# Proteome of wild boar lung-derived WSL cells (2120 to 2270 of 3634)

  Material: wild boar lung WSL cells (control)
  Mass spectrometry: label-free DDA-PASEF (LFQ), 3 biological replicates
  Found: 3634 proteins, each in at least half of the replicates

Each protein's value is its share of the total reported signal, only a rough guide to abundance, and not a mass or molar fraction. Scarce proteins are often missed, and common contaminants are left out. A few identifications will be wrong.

| Rank | Id | Description | Abundance (ppm) | Found in |
| --- | --- | --- | --- | --- |
| 2120 | ENSSSCP00000051922 | ENSSSCG00000031949 tumor protein p53 binding protein 1 - VGNC Symbol VGNC:94325 | 69 | 3/3 |
| 2121 | ENSSSCP00000002493 | ENSSSCG00000002296 of 2 Hsap:retinol dehydrogenase 11 - HGNC:17964 | 69 | 3/3 |
| 2122 | ENSSSCP00000005155 | ENSSSCG00000004785 signal recognition particle 14 - VGNC Symbol VGNC:93458 | 69 | 3/3 |
| 2123 | ENSSSCP00000014251 | ENSSSCG00000013406 CTR9 homolog Paf1/RNA polymerase II complex component - VGNC Symbol VGNC:87072 | 69 | 3/3 |
| 2124 | ENSSSCP00000010381 | ENSSSCG00000029331 palladin cytoskeletal associated protein - HGNC:17068 | 69 | 3/3 |
| 2125 | ENSSSCP00000074446 | ENSSSCG00000023556 SPT5 homolog DSIF elongation factor subunit - VGNC Symbol VGNC:93625 | 69 | 3/3 |
| 2126 | ENSSSCP00000023668 | ENSSSCG00000028755 EARP complex and GARP complex interacting protein 1 - VGNC Symbol VGNC:87635 | 69 | 3/3 |
| 2127 | ENSSSCP00000066667 | ENSSSCG00000011603 transmembrane protein 43 - VGNC Symbol VGNC:99732 | 69 | 3/3 |
| 2128 | ENSSSCP00000044316 | ENSSSCG00000009345 PDS5 cohesin associated factor B - VGNC Symbol VGNC:91290 | 69 | 3/3 |
| 2129 | ENSSSCP00000065984 | ENSSSCG00000010866 saccharopine dehydrogenase (putative) - NCBI gene (formerly Entrezgene) 100512485 | 69 | 3/3 |
| 2130 | ENSSSCP00000024254 | ENSSSCG00000028943 enoyl-CoA hydratase 1 - VGNC Symbol VGNC:97024 | 69 | 3/3 |
| 2131 | ENSSSCP00000038819 | ENSSSCG00000000510 transmembrane protein 19 - VGNC Symbol VGNC:94124 | 69 | 3/3 |
| 2132 | ENSSSCP00000026316 | ENSSSCG00000021289 cyclin G associated kinase - VGNC Symbol VGNC:88320 | 69 | 3/3 |
| 2133 | ENSSSCP00000018637 | ENSSSCG00000017584 protein phosphatase 1 regulatory subunit 9B - VGNC Symbol VGNC:91744 | 69 | 3/3 |
| 2134 | ENSSSCP00000069995 | ENSSSCG00000009854 replication factor C subunit 5 - VGNC Symbol VGNC:92235 | 69 | 3/3 |
| 2135 | ENSSSCP00000036972 | ENSSSCG00000003818 dedicator of cytokinesis 7 - VGNC Symbol VGNC:87397 | 69 | 3/3 |
| 2136 | ENSSSCP00000073401 | ENSSSCG00000026488 descr. not available | 69 | 3/3 |
| 2137 | ENSSSCP00000026308 | ENSSSCG00000026517 calmodulin like 4 - VGNC Symbol VGNC:86148 | 69 | 3/3 |
| 2138 | ENSSSCP00000022730 | ENSSSCG00000029158 zinc finger matrin-type 2 - VGNC Symbol VGNC:95176 | 68 | 2/3 |
| 2139 | ENSSSCP00000046262 | ENSSSCG00000020758 N-ribosyldihydronicotinamide:quinone reductase 2 - VGNC Symbol VGNC:90867 | 68 | 3/3 |
| 2140 | ENSSSCP00000051725 | ENSSSCG00000008352 partner of NOB1 homolog - HGNC:32790 | 68 | 3/3 |
| 2141 | MT-ND2 | NADH-ubiquinone oxidoreductase chain 2 | 68 | 3/3 |
| 2142 | ENSSSCP00000039891 | ENSSSCG00000001927 hexosaminidase subunit alpha - NCBI gene (formerly Entrezgene) 100142664 | 68 | 3/3 |
| 2143 | ENSSSCP00000044672 | ENSSSCG00000023140 eukaryotic translation initiation factor 2B subunit delta - HGNC:3260 | 68 | 3/3 |
| 2144 | ENSSSCP00000059844 | ENSSSCG00000036947 MAK16 homolog - NCBI gene (formerly Entrezgene) 100511048 | 68 | 3/3 |
| 2145 | ENSSSCP00000003753 | ENSSSCG00000003458 chymotrypsin C - NCBI gene (formerly Entrezgene) 100520911 | 68 | 3/3 |
| 2146 | ENSSSCP00000026081 | ENSSSCG00000026812 EMG1 N1-specific pseudouridine methyltransferase - VGNC Symbol VGNC:87678 | 68 | 3/3 |
| 2147 | ENSSSCP00000046999 | ENSSSCG00000033620 solute carrier family 25 member 10 - VGNC Symbol VGNC:99041 | 68 | 3/3 |
| 2148 | ENSSSCP00000030849 | ENSSSCG00000005969 WASH complex subunit 5 - VGNC Symbol VGNC:94896 | 68 | 3/3 |
| 2149 | ENSSSCP00000006424 | ENSSSCG00000006014 RAD21 cohesin complex component - VGNC Symbol VGNC:92054 | 68 | 3/3 |
| 2150 | ENSSSCP00000045265 | ENSSSCG00000039054 cartilage associated protein - VGNC Symbol VGNC:87006 | 68 | 3/3 |
| 2151 | ENSSSCP00000000122 | ENSSSCG00000000118 MICAL like 1 - VGNC Symbol VGNC:90209 | 68 | 3/3 |
| 2152 | ENSSSCP00000037738 | ENSSSCG00000005040 glucosamine-phosphate N-acetyltransferase 1 - VGNC Symbol VGNC:103102 | 68 | 3/3 |
| 2153 | ENSSSCP00000069855 | ENSSSCG00000028531 of 2 Hsap:SH3 domain binding protein 1 - HGNC:10824 | 68 | 3/3 |
| 2154 | ENSSSCP00000042237 | ENSSSCG00000015077 ring finger protein 214 - VGNC Symbol VGNC:92382 | 68 | 3/3 |
| 2155 | ENSSSCP00000002862 | ENSSSCG00000002650 adenine phosphoribosyltransferase - VGNC Symbol VGNC:85428 | 68 | 3/3 |
| 2156 | ENSSSCP00000043450 | ENSSSCG00000016874 poly(A) binding protein interacting protein 1 - HGNC:16945 | 68 | 3/3 |
| 2157 | ENSSSCP00000031765 | ENSSSCG00000035082 PHD finger protein 5A - VGNC Symbol VGNC:91388 | 68 | 3/3 |
| 2158 | ENSSSCP00000063165 | ENSSSCG00000015095 ubiquitination factor E4A - VGNC Symbol VGNC:94656 | 68 | 3/3 |
| 2159 | ENSSSCP00000053509 | ENSSSCG00000001918 neuroplastin - VGNC Symbol VGNC:90861 | 68 | 3/3 |
| 2160 | ENSSSCP00000005057 | ENSSSCG00000023996 golgi membrane protein 2 - VGNC Symbol VGNC:96582 | 68 | 3/3 |
| 2161 | ENSSSCP00000063752 | ENSSSCG00000010251 Suv3 like RNA helicase - VGNC Symbol VGNC:93628 | 67 | 3/3 |
| 2162 | GUSB | Beta-glucuronidase | 67 | 3/3 |
| 2163 | SCD | Stearoyl-CoA desaturase | 67 | 3/3 |
| 2164 | ENSSSCP00000062501 | ENSSSCG00000036431 vacuolar protein sorting 13 homolog C - VGNC Symbol VGNC:94840 | 67 | 3/3 |
| 2165 | ENSSSCP00000045437 | ENSSSCG00000039171 myocardin related transcription factor B - VGNC Symbol VGNC:90404 | 67 | 3/3 |
| 2166 | ENSSSCP00000023319 | ENSSSCG00000014081 ceramide transporter 1 - VGNC Symbol VGNC:86590 | 67 | 3/3 |
| 2167 | ENSSSCP00000044498 | ENSSSCG00000038132 interferon regulatory factor 2 binding protein 2 - VGNC Symbol VGNC:89205 | 67 | 3/3 |
| 2168 | ENSSSCP00000007820 | ENSSSCG00000007342 regulation of nuclear pre-mRNA domain containing 1B - VGNC Symbol VGNC:95785 | 67 | 3/3 |
| 2169 | ENSSSCP00000017826 | ENSSSCG00000016827 biosis of ribosomes BRX1 - NCBI gene (formerly Entrezgene) 100513502 | 67 | 3/3 |
| 2170 | ENSSSCP00000017370 | ENSSSCG00000016395 replication timing regulatory factor 1 - VGNC Symbol VGNC:95990 | 67 | 3/3 |
| 2171 | ENSSSCP00000055018 | ENSSSCG00000000019 nucleoporin 50 - VGNC Symbol VGNC:90983 | 67 | 3/3 |
| 2172 | ENSSSCP00000046357 | ENSSSCG00000009372 mitochondrial ribosomal protein S31 - VGNC Symbol VGNC:90394 | 67 | 3/3 |
| 2173 | ENSSSCP00000054533 | ENSSSCG00000011760 TBL1X receptor 1 - VGNC Symbol VGNC:96600 | 67 | 3/3 |
| 2174 | ENSSSCP00000049152 | ENSSSCG00000040333 nucleoporin 62 - VGNC Symbol VGNC:90984 | 67 | 3/3 |
| 2175 | ENSSSCP00000017273 | ENSSSCG00000036274 UDP glucuronosyltransferase 1 family polypeptide A6 - NCBI gene (formerly Entrezgene) 100152603 | 67 | 3/3 |
| 2176 | ENSSSCP00000010417 | ENSSSCG00000009755 acetoacetyl-CoA synthetase - VGNC Symbol VGNC:84937 | 67 | 3/3 |
| 2177 | ENSSSCP00000048921 | ENSSSCG00000005935 argonaute RISC catalytic component 2 - VGNC Symbol VGNC:97871 | 67 | 3/3 |
| 2178 | ENSSSCP00000011270 | ENSSSCG00000010579 golgi brefeldin A resistant guanine nucleotide exchange factor 1 - VGNC Symbol VGNC:88375 | 67 | 3/3 |
| 2179 | ENSSSCP00000050151 | ENSSSCG00000010189 nucleoporin 133 - VGNC Symbol VGNC:90972 | 67 | 3/3 |
| 2180 | ENSSSCP00000021687 | ENSSSCG00000022507 RNA polymerase II I and III subunit H - VGNC Symbol VGNC:91652 | 67 | 3/3 |
| 2181 | ENSSSCP00000063873 | ENSSSCG00000028856 ATP binding cassette subfamily F member 3 - VGNC Symbol VGNC:84967 | 67 | 3/3 |
| 2182 | ENSSSCP00000034922 | ENSSSCG00000008250 descr. not available | 66 | 3/3 |
| 2183 | ENSSSCP00000065426 | ENSSSCG00000011628 DnaJ heat shock protein family (Hsp40) member C13 - HGNC:30343 | 66 | 3/3 |
| 2184 | ENSSSCP00000060546 | ENSSSCG00000014023 RUN and FYVE domain containing 1 - VGNC Symbol VGNC:92511 | 66 | 3/3 |
| 2185 | ENSSSCP00000062912 | ENSSSCG00000006543 adenosine deaminase RNA specific - VGNC Symbol VGNC:85097 | 66 | 3/3 |
| 2186 | ENSSSCP00000032618 | ENSSSCG00000008487 atlastin GTPase 2 - VGNC Symbol VGNC:85628 | 66 | 3/3 |
| 2187 | ENSSSCP00000013161 | ENSSSCG00000012366 LAS1 like ribosome biosis factor - VGNC Symbol VGNC:89645 | 66 | 3/3 |
| 2188 | ENSSSCP00000053347 | ENSSSCG00000014165 tetratricopeptide repeat domain 37 - HGNC:23639 | 66 | 3/3 |
| 2189 | ENSSSCP00000066005 | ENSSSCG00000015864 myosin VIIB - HGNC:7607 | 66 | 3/3 |
| 2190 | ENSSSCP00000064521 | ENSSSCG00000011882 golgin B1 - VGNC Symbol VGNC:88554 | 66 | 3/3 |
| 2191 | ENSSSCP00000047871 | ENSSSCG00000024973 guanylate binding protein 1 interferon-inducible - NCBI gene (formerly Entrezgene) 100151938 | 66 | 3/3 |
| 2192 | ENSSSCP00000069849 | ENSSSCG00000017336 HEXIM P-TEFb complex subunit 1 - HGNC:24953 | 66 | 3/3 |
| 2193 | ENSSSCP00000015824 | ENSSSCG00000014903 coiled-coil domain containing 90B - VGNC Symbol VGNC:86328 | 66 | 3/3 |
| 2194 | ENSSSCP00000020170 | ENSSSCG00000023080 tripeptidyl peptidase 1 - VGNC Symbol VGNC:94342 | 66 | 3/3 |
| 2195 | ENSSSCP00000008239 | ENSSSCG00000007715 abhydrolase domain containing 11 - VGNC Symbol VGNC:84970 | 66 | 3/3 |
| 2196 | ENSSSCP00000027907 | ENSSSCG00000022806 lin-7 homolog C crumbs cell polarity complex component - VGNC Symbol VGNC:89732 | 66 | 3/3 |
| 2197 | ENSSSCP00000074335 | ENSSSCG00000014285 septin 8 - VGNC Symbol VGNC:92725 | 66 | 3/3 |
| 2198 | ENSSSCP00000068522 | ENSSSCG00000027506 DNA polymerase delta 3 accessory subunit - VGNC Symbol VGNC:99727 | 66 | 3/3 |
| 2199 | OPTN | Optineurin | 66 | 3/3 |
| 2200 | ENSSSCP00000043315 | ENSSSCG00000039867 uridine-cytidine kinase 2 - VGNC Symbol VGNC:98399 | 66 | 3/3 |
| 2201 | ENSSSCP00000014385 | ENSSSCG00000013539 ral transcription factor IIF subunit 1 - VGNC Symbol VGNC:88732 | 65 | 3/3 |
| 2202 | ENSSSCP00000038826 | ENSSSCG00000038549 ZFP36 ring finger protein like 2 - VGNC Symbol VGNC:95147 | 65 | 3/3 |
| 2203 | NRM | Nurim | 65 | 3/3 |
| 2204 | ENSSSCP00000046269 | ENSSSCG00000032469 of 2 Hsap:SUMO specific peptidase 3 - HGNC:17862 | 65 | 3/3 |
| 2205 | ENSSSCP00000068099 | ENSSSCG00000011864 uridine monophosphate synthetase - VGNC Symbol VGNC:94700 | 65 | 3/3 |
| 2206 | ENSSSCP00000000893 | ENSSSCG00000000839 aldehyde dehydrogenase 1 family member L2 - VGNC Symbol VGNC:97882 | 65 | 3/3 |
| 2207 | ENSSSCP00000066844 | ENSSSCG00000014195 mannosidase alpha class 2A member 1 - VGNC Symbol VGNC:98098 | 65 | 3/3 |
| 2208 | ENSSSCP00000024112 | ENSSSCG00000023033 poly(ADP-ribose) polymerase family member 3 - HGNC:273 | 65 | 3/3 |
| 2209 | ENSSSCP00000037072 | ENSSSCG00000015047 tetratricopeptide repeat domain 12 - VGNC Symbol VGNC:94533 | 65 | 3/3 |
| 2210 | ENSSSCP00000040877 | ENSSSCG00000011822 OPA1 mitochondrial dynamin like GTPase - VGNC Symbol VGNC:91045 | 65 | 3/3 |
| 2211 | ENSSSCP00000057380 | ENSSSCG00000039635 of 1 Hsap:NHP2 ribonucleoprotein - HGNC:14377 | 65 | 3/3 |
| 2212 | ENSSSCP00000057298 | ENSSSCG00000012995 double PHD fingers 2 - VGNC Symbol VGNC:87413 | 65 | 3/3 |
| 2213 | ENSSSCP00000040582 | ENSSSCG00000021292 oxysterol binding protein like 9 - VGNC Symbol VGNC:91075 | 65 | 3/3 |
| 2214 | ENSSSCP00000002177 | ENSSSCG00000001991 dehydrogenase/reductase 1 - VGNC Symbol VGNC:87281 | 65 | 3/3 |
| 2215 | ENSSSCP00000006625 | ENSSSCG00000006214 ribosome biosis regulator 1 homolog - VGNC Symbol VGNC:92469 | 65 | 3/3 |
| 2216 | ENSSSCP00000011255 | ENSSSCG00000010565 deleted in primary ciliary dyskinesia homolog (mouse) - HGNC:24542 | 65 | 3/3 |
| 2217 | ENSSSCP00000022440 | ENSSSCG00000028720 nucleoredoxin - VGNC Symbol VGNC:90994 | 65 | 3/3 |
| 2218 | ENSSSCP00000003769 | ENSSSCG00000003471 EPH receptor A2 - VGNC Symbol VGNC:87731 | 64 | 3/3 |
| 2219 | ENSSSCP00000048350 | ENSSSCG00000040103 guided entry of tail-anchored proteins factor 4 - VGNC Symbol VGNC:88418 | 64 | 3/3 |
| 2220 | ENSSSCP00000030626 | ENSSSCG00000040183 cyclin dependent kinase 6 - HGNC:1777 | 64 | 3/3 |
| 2221 | ENSSSCP00000022001 | ENSSSCG00000023371 EH domain containing 2 - VGNC Symbol VGNC:87596 | 64 | 3/3 |
| 2222 | ENSSSCP00000044494 | ENSSSCG00000017787 GIT ArfGAP 1 - VGNC Symbol VGNC:88457 | 64 | 3/3 |
| 2223 | ENSSSCP00000067354 | ENSSSCG00000030262 of 1 Hsap:glycerophosphodiester phosphodiesterase domain containing 1 - HGNC:20883 | 64 | 3/3 |
| 2224 | ENSSSCP00000039852 | ENSSSCG00000030577 polysaccharide biosynthesis domain containing 1 - HGNC:28790 | 64 | 3/3 |
| 2225 | ENSSSCP00000021177 | ENSSSCG00000029203 TOX high mobility group box family member 4 - VGNC Symbol VGNC:98382 | 64 | 3/3 |
| 2226 | ENSSSCP00000036476 | ENSSSCG00000002441 protein phosphatase 4 regulatory subunit 3A - VGNC Symbol VGNC:91757 | 64 | 3/3 |
| 2227 | ENSSSCP00000023298 | ENSSSCG00000028748 NDC1 transmembrane nucleoporin - VGNC Symbol VGNC:90622 | 64 | 3/3 |
| 2228 | ENSSSCP00000036144 | ENSSSCG00000017066 gem nuclear organelle associated protein 5 - VGNC Symbol VGNC:88413 | 64 | 3/3 |
| 2229 | ENSSSCP00000016289 | ENSSSCG00000015360 ankyrin repeat and MYND domain containing 2 - VGNC Symbol VGNC:85319 | 64 | 3/3 |
| 2230 | ENSSSCP00000060093 | ENSSSCG00000011313 LIM domain containing 1 - VGNC Symbol VGNC:89725 | 64 | 3/3 |
| 2231 | ENSSSCP00000016735 | ENSSSCG00000015793 UFM1 specific peptidase 2 - HGNC:25640 | 64 | 3/3 |
| 2232 | ENSSSCP00000003396 | ENSSSCG00000003139 branched chain amino acid transaminase 2 - VGNC Symbol VGNC:85774 | 64 | 3/3 |
| 2233 | ENSSSCP00000054974 | ENSSSCG00000025667 F-box protein 2 - VGNC Symbol VGNC:88034 | 64 | 3/3 |
| 2234 | ENSSSCP00000058117 | ENSSSCG00000025652 cadherin 1 - VGNC Symbol VGNC:86473 | 64 | 3/3 |
| 2235 | ENSSSCP00000046478 | ENSSSCG00000005459 Ecm29 proteasome adaptor and scaffold - VGNC Symbol VGNC:87535 | 64 | 3/3 |
| 2236 | ENSSSCP00000043108 | ENSSSCG00000051359 nipsnap homolog 1 - HGNC:7827 | 63 | 3/3 |
| 2237 | ENSSSCP00000024116 | ENSSSCG00000023482 DnaJ heat shock protein family (Hsp40) member C9 - VGNC Symbol VGNC:96681 | 63 | 3/3 |
| 2238 | ENSSSCP00000033204 | ENSSSCG00000031429 Yes1 associated transcriptional regulator - VGNC Symbol VGNC:95019 | 63 | 3/3 |
| 2239 | ENSSSCP00000002902 | ENSSSCG00000002688 phospholipase C gamma 2 - VGNC Symbol VGNC:91520 | 63 | 3/3 |
| 2240 | ENSSSCP00000011979 | ENSSSCG00000011230 oxysterol binding protein like 10 - VGNC Symbol VGNC:91068 | 63 | 3/3 |
| 2241 | ENSSSCP00000066315 | ENSSSCG00000007454 zinc finger MYND-type containing 8 - HGNC:9397 | 63 | 3/3 |
| 2242 | ENSSSCP00000011737 | ENSSSCG00000011003 NADH:ubiquinone oxidoreductase subunit B6 - NCBI gene (formerly Entrezgene) 733605 | 63 | 3/3 |
| 2243 | ENSSSCP00000007060 | ENSSSCG00000006621 cingulin - VGNC Symbol VGNC:98753 | 63 | 3/3 |
| 2244 | ENSSSCP00000036265 | ENSSSCG00000006622 pogo transposable element derived with ZNF domain - VGNC Symbol VGNC:91625 | 63 | 3/3 |
| 2245 | ENSSSCP00000004672 | ENSSSCG00000004328 midasin AAA ATPase 1 - VGNC Symbol VGNC:98121 | 63 | 3/3 |
| 2246 | ENSSSCP00000065116 | ENSSSCG00000034318 mitochondrial ribosomal protein S25 - VGNC Symbol VGNC:90391 | 63 | 3/3 |
| 2247 | ENSSSCP00000041283 | ENSSSCG00000008297 TP53RK binding protein - VGNC Symbol VGNC:94350 | 63 | 3/3 |
| 2248 | COASY | Bifunctional coenzyme A synthase | 63 | 3/3 |
| 2249 | ENSSSCP00000073644 | ENSSSCG00000003787 zinc finger RANBP2-type containing 2 - VGNC Symbol VGNC:95323 | 63 | 3/3 |
| 2250 | ENSSSCP00000018153 | ENSSSCG00000017136 tubulin folding cofactor D - VGNC Symbol VGNC:93785 | 62 | 3/3 |
| 2251 | ENSSSCP00000044501 | ENSSSCG00000034647 mitochondrial ribosomal protein S15 - VGNC Symbol VGNC:98503 | 62 | 3/3 |
| 2252 | ENSSSCP00000072195 | ENSSSCG00000008125 non-SMC condensin I complex subunit H - VGNC Symbol VGNC:90601 | 62 | 3/3 |
| 2253 | ENSSSCP00000063788 | ENSSSCG00000006663 OTU deubiquitinase 7B - VGNC Symbol VGNC:91105 | 62 | 3/3 |
| 2254 | ENSSSCP00000028977 | ENSSSCG00000005904 VPS28 subunit of ESCRT-I - VGNC Symbol VGNC:94846 | 62 | 3/3 |
| 2255 | ENSSSCP00000045461 | ENSSSCG00000005533 prostaglandin-endoperoxide synthase 1 - VGNC Symbol VGNC:91958 | 62 | 3/3 |
| 2256 | ENSSSCP00000066886 | ENSSSCG00000009349 replication factor C subunit 3 - VGNC Symbol VGNC:92233 | 62 | 3/3 |
| 2257 | ENSSSCP00000003682 | ENSSSCG00000003398 ubiquitination factor E4B - VGNC Symbol VGNC:94657 | 62 | 3/3 |
| 2258 | ENSSSCP00000051695 | ENSSSCG00000032055 Ro60 Y RNA binding protein - HGNC:11313 | 62 | 3/3 |
| 2259 | ENSSSCP00000069621 | ENSSSCG00000034844 of 2 Hsap:tubulin folding cofactor E - HGNC:11582 | 62 | 3/3 |
| 2260 | GNAQ | Guanine nucleotide-binding protein G(q) subunit alpha | 62 | 3/3 |
| 2261 | ENSSSCP00000009065 | ENSSSCG00000008499 striatin - VGNC Symbol VGNC:93578 | 62 | 3/3 |
| 2262 | ENSSSCP00000062306 | ENSSSCG00000030486 TBC1 domain family member 23 - VGNC Symbol VGNC:93772 | 62 | 3/3 |
| 2263 | ENSSSCP00000035855 | ENSSSCG00000006500 ubiquilin 4 - VGNC Symbol VGNC:94666 | 62 | 3/3 |
| 2264 | ENSSSCP00000028830 | ENSSSCG00000014171 endoplasmic reticulum aminopeptidase 1 - VGNC Symbol VGNC:87757 | 62 | 3/3 |
| 2265 | ENSSSCP00000067596 | ENSSSCG00000023050 septin 10 - VGNC Symbol VGNC:92719 | 62 | 3/3 |
| 2266 | ENSSSCP00000050532 | ENSSSCG00000036106 tubulin gamma 1 - HGNC:12417 | 62 | 3/3 |
| 2267 | ENSSSCP00000019019 | ENSSSCG00000017953 FMR1 autosomal homolog 2 - HGNC:4024 | 62 | 3/3 |
| 2268 | ENSSSCP00000035597 | ENSSSCG00000010311 calcium/calmodulin dependent protein kinase II gamma - VGNC Symbol VGNC:86157 | 62 | 3/3 |
| 2269 | ENSSSCP00000006631 | ENSSSCG00000006220 armadillo repeat containing 1 - VGNC Symbol VGNC:85526 | 62 | 3/3 |
| 2270 | ENSSSCP00000073745 | ENSSSCG00000010010 pescadillo ribosomal biosis factor 1 - VGNC Symbol VGNC:91317 | 62 | 3/3 |